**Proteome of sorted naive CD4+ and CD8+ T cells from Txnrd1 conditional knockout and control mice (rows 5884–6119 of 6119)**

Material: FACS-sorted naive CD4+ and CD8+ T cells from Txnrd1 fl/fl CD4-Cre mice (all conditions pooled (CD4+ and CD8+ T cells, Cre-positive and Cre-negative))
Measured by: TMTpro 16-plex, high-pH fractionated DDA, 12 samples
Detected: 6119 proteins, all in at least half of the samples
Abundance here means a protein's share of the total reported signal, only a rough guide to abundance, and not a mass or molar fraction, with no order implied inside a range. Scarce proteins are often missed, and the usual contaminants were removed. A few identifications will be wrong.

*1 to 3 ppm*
Acox1
Adam17
Akr1b7
Amz2
Ankrd52
Anpep
Arap2
Arhgef11
Arl6
Arnt
Arvcf
Asxl1
Atxn1l
Bend3
Camsap1
Cd96
Cdadc1
Cep68
Chad
Chek2
Chn2
Chst12
Clasrp
Clec10a
Clu
Cobll1
Commd4
Cpped1
Cracr2a
Crebrf
Crip2
Ctif
Cyp4f16
Diaph3
Dop1a
Dtl
Elovl1
Epc2
Epcam
Ext2
Faap100
Fam78a
Fbxl6
Fchsd1
Fem1aa/Fem1al
Fignl1
Fut11
Gfod2
Ggta1
Gmcl1
Gna11
Golim4
Gtpbp6
Hdac8
Hps5
Ifi206
Il18r1
Jak2
Kansl1l
Kctd5/Kctd2
Kif16b
Kif1b/Kif1a
Knop1
Leng1
Maf1
Map3k1
Map3k2
Mbd6
Mcub
Med21
Mettl15
Mgat5
Mlx
Mtcp1
Mtmr4
Nabp2
Ncf4
Neu1
Nprl3
Nr1h2/Nr1h3
Nr4a3/Nr4a2
Nt5dc3
Pagr1a
Parp12
Pdf
Pgam2
Phactr4
Phf20
Pign
Pigo
Pkp1
Plekhg2
Ppp2r3c
Pygo2
Rabgap1l
Ranbp6
Rbm43
Relb
Relch
Rex1bd
Rgp1
Rinl
RO60
Scaper
Scoc
Selenot
Serinc3
Shpk
Sla2
Slc27a6
Snrnp35
Snx18
Spg11
Tatdn2
Tent2
Tfpt
Tgoln1/Tgoln2
Tigd2
Tmem259
Tnik
Tns1
Topors
Trnau1ap
Trps1
Tst
Tti1
Tubgcp6
Txnrd3
Ubash3b
Ubr3
Ucp2
Uevld
Urgcp
Urm1
Vav3
Wdr62
Wrap73
Yipf6
Ypel5
Zbed4
Zfp266
Zfp397
Zfyve26
Zfyve27
Znf318
Znf445
Znrf2

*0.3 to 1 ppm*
Adat2
Ankrd26
Arl5a
Arl6ip6
Bag3
Brwd3
Btbd9
Btg2/Btg1
C2cd2
Camsap2
Casp9
Cemip2
Cpq
Cryzl2
Csad
Cyb5r4
Depdc1b
Dgkd
Dnaaf2
Dpy19l3
Dym
Eepd1
Eif2ak3
Extl3
Fancg
Fntb
Ftsj1
Gemin6
Gpsm2
Gzf1
Hook2
Hps6
Hspb1
Hycc1
Ift140
Impact
Klhl7
Kptn
Lcor
Maml2
Map2k5
Mblac2
Micall1
Myom1
N4bp1
Nfic
Ngrn
Parp4
Pex16
Pnpla7
Polg2
Polh
Pot1b
Ppp1r37
Prxl2b
Ptprs
Q9D7E4, UPF0449 protein C19orf25 homolog
Rbbp8
Sec24a
Sestd1
Sfmbt2
Sft2d2
Slc25a29
Sntb1
Spag5
Sytl3
Themis2
Thnsl1
Tjp2
Tmem135
Trerf1
Tube1
Ube2q2
Zfp747
Zmym1

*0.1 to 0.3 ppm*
Abtb3
Atp13a2
Ccne1
Dpcd
Mplkip
Mtrr
Ocrl
Pdlim4
Q3UUX7, Uncharacterized protein C4orf46 homolog
Setd5
Sidt2
Ska1
Spns1

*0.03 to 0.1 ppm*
Herpud1